Title: ATP4 (ATP synthase subunit 4, mitochondrial), Saccharomyces cerevisiae [P05626]

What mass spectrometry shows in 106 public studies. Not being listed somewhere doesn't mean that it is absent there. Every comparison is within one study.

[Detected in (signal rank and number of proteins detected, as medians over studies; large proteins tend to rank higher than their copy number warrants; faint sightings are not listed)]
colonies — #170 of 2500 (1 study)
meiotic cells — #180 of 2600 (1 study)
cultured cells — #500 of 3000 (85 studies, middle half 300 to 770)
yeast bread (Triticum aestivum with Saccharomyces cerevisiae) — #500 of 1400 (1 study)

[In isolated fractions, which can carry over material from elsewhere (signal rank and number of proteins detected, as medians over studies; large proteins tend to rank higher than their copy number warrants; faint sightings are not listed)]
cultured cells, mitochondria — #49 of 2600 (7 studies, 20 to 190)
cultured cells, nucleus — #120 of 3300 (1 study)
cultured cells, 3,000 g pellet — #160 of 3900 (1 study)
cultured cells, vacuolar membrane — #130 of 2600 (1 study)
cultured cells, 1,000 g pellet — #190 of 3900 (1 study)
cultured cells, carbonate-washed membranes — #270 of 2900 (1 study)
cultured cells, ER membranes, Elo3 immunoisolation — #230 of 2100 (1 study)
cultured cells, ER membranes, Rtn1 immunoisolation — #260 of 2300 (1 study)
cultured cells, insoluble fraction — #380 of 3000 (2 studies, 270 to 490)
cultured cells, 6,000 g pellet — #440 of 4000 (1 study)
cultured cells, vacuoles — #330 of 2000 (2 studies, 220 to 440)
cultured cells, crude membranes — #940 of 3500 (1 study)

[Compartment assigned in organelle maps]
mitochondrion — yeast cells

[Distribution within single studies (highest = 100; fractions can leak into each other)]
fractions of cultured cells: carbonate-washed membranes 100, ER membranes, Rtn1 immunoisolation 46, crude membranes 32, whole 30
fractions of cultured cells: 3,000 g pellet 100, 1,000 g pellet 74, 6,000 g pellet 23, 12,000 g pellet 1

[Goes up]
ethanol vs glucose as carbon source, wild type [Saccharomyces cerevisiae cells]: 8.1x (n=4)
oleate vs glucose as carbon source [whole cells of Saccharomyces cerevisiae strain BY4741]: 2.4x (n=4)

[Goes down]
nitrogen limitation (C/N 50) vs carbon limitation [Saccharomyces cerevisiae chemostat cultures at dilution rate 0.2 per hour]: 1.4x (n=2)
nitrogen limitation (C/N 115) vs carbon limitation [Saccharomyces cerevisiae chemostat cultures at dilution rate 0.2 per hour]: 1.9x (n=2)
NatA knockout vs wild type, both grown on glycerol [BY4741 yeast cells]: 1.7x (n=3)
12 °C vs 30 °C [Saccharomyces cerevisiae bioethanol strain Ethanol Red grown in anaerobic glucose-limited chemostats]: 3.9x (n=3)
ups1Δ vs wild type [Saccharomyces cerevisiae cells grown in synthetic complete glucose medium]: 2.3x (n=4)
2 h recovery vs YPE growth, wild type [Saccharomyces cerevisiae cells]: 1.6x (n=3)
PMR1 deletion vs wild type [Saccharomyces cerevisiae cells grown on synthetic minimal glucose medium for 24 h]: 1.3x (n=3)
desiccated and rehydrated soluble fraction vs total lysate [clarified lysate of Saccharomyces cerevisiae BY4742 cells from log-phase culture]: 3.7x (n=3)
8 mM DTT (2 h) vs untreated [whole-cell homogenate of Saccharomyces cerevisiae (strain SSY122) cells grown in SCD medium]: 1.6x (n=3)

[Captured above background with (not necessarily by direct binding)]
His-Hsc82 pull-down vs untagged strain pull-down [cobalt-affinity pull-downs from UV-irradiated Saccharomyces cerevisiae W303 cells]: 2.7x (n=3)
Cdc48-FLAG pull-down vs untagged control, at 48 h of growth [anti-FLAG pull-downs from Saccharomyces cerevisiae cells]: 2.2x (n=4)
Mic60-PA pull-down vs untagged wild-type control [Protein A affinity purifications from Saccharomyces cerevisiae mitochondria]: 2.5x (n=4)
intermembrane space APEX vs no APEX, wild type [streptavidin pull-downs of biotinylated proteins from isolated mitochondria of Saccharomyces cerevisiae]: 6.7x (n=4)
Aim11-HA pull-down vs empty vector [anti-HA immunoprecipitates from isolated mitochondria of Saccharomyces cerevisiae]: 19x (n=2)

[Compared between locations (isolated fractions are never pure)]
Elo3-isolated ER membranes vs whole cell lysate [Saccharomyces cerevisiae cells expressing Elo3 bait grown in SCD complete medium]: 2.6x higher (n=3)
Rtn1-isolated ER membranes vs whole cell lysate [Saccharomyces cerevisiae cells expressing Rtn1 bait grown in SCD complete medium]: 3.1x higher (n=3)